**CUL2, cullin 2 in Equus caballus [ENSECAP00000013580]**

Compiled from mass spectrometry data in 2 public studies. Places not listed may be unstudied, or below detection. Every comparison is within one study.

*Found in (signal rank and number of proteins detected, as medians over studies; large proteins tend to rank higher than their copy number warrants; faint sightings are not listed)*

- left atrium; rank 1600 of 4500 (1 study)
- right atrium; rank 1700 of 4800 (1 study)
- left ventricle; rank 1800 of 4500 (1 study)
- right ventricle; rank 1900 of 4600 (1 study)
- deep digital flexor tendon; rank 2300 of 3900 (1 study)
- common digital extensor tendon; rank 2600 of 3800 (1 study)
- superficial digital flexor tendon; rank 3000 of 4600 (1 study)